Escherichia coli Galactonate operon transcriptional repressor (dgoR)

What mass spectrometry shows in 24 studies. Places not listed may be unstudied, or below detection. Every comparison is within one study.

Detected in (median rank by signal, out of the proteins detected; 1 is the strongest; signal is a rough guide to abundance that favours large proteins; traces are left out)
- cultured cells	no. 1300 of 2200 (17 studies, middle half 1000 to 1500)
- biofilm	no. 1500 of 2400 (1 study)
- cultured cells (Escherichia coli with Escherichia virus T7)	no. 1800 of 2700 (1 study)
- biofilm (Proteus mirabilis with Escherichia coli)	no. 3100 of 5300 (1 study)
- biofilm (Proteus mirabilis with Escherichia coli with Enterococcus faecalis)	no. 3500 of 5700 (1 study)

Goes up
- Escherichia coli W3110 Δrha cells carrying a rhamnose-inducible expression vector, grown in LB | periplasmic hGH production (PhoA signal peptide) vs empty vector | 1.8× (n=3)
- Escherichia coli K-12 MG1655 cells grown in Gutnick minimal medium and nitrogen-starved for 24 h | hfq deletion vs wild type | 1.4× (n=3)
- Escherichia coli K-12 MG1655 cultures | 5x rnpA49 amplification vs rnpA49 parent, both at 30 C | 3.7× (n=2)
- Escherichia coli K-12 MG1655 cultures | 5x rnpA49 amplification vs rnpA49 parent, both at 40 C | 2.4× (n=2)

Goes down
- Escherichia coli ATCC 25922 cells grown in LB to early stationary phase | corramycin (0.125x MIC) vs DMSO | 1.5× (n=4)

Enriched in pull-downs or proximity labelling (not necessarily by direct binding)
- soluble lysate of Escherichia coli on Ni-NTA columns | Resc4 pull-down vs column without bait | quantified only in Resc4 bait (n=2)
- pull-downs from Escherichia coli MG1655 lysate with immobilized DXPS-ABP 1 adducts | DXPS-ABP 1 adduct pull-down vs biotin control | 2.5× (n=3, technical repeats)